Pseudomonas aeruginosa PA3611 (Secreted protein) [Q9HY15]

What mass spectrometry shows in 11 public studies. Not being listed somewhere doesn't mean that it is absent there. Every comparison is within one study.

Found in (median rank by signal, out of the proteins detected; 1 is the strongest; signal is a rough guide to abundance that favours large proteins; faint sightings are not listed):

cultured cells [no. 700 of 3300 (7 studies, 280 to 2100)]
intracellular in epithelial cells (Pseudomonas aeruginosa with Homo sapiens) [no. 850 of 4200 (1 study)]
cultured cells (Pseudomonas aeruginosa with Pseudomonas phage phiKZ) [no. 880 of 3000 (2 studies, 800 to 950)]
cultured cells (Pseudomonas aeruginosa with Pseudomonas phage WCHPA-P1) [no. 1100 of 3400 (1 study)]

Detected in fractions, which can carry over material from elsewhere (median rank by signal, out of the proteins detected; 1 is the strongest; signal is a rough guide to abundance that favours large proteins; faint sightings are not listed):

cultured cells, extracellular vesicles [no. 250 of 1200 (1 study)]
cultured cells, soluble fraction [no. 350 of 2200 (1 study)]

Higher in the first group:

Pseudomonas aeruginosa clinical isolate LESB58 grown in cation-adjusted Mueller-Hinton broth; hydrogen peroxide (2 h) vs untreated 2 h control: 1.8× (n=4)
Pseudomonas aeruginosa PAO1 cells; 10 µM D3 vs DMSO: 2.9× (n=4)

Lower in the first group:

Pseudomonas aeruginosa clinical isolate LESB58 grown in cation-adjusted Mueller-Hinton broth; aztreonam (4 h) vs untreated 4 h control: 2.6× (n=4)
Pseudomonas aeruginosa clinical isolate LESB58 grown in cation-adjusted Mueller-Hinton broth; carbenicillin (4 h) vs untreated 4 h control: 1.5× (n=4)
Pseudomonas aeruginosa clinical isolate LESB58 grown in cation-adjusted Mueller-Hinton broth; piperacillin (4 h) vs untreated 4 h control: 2.9× (n=4)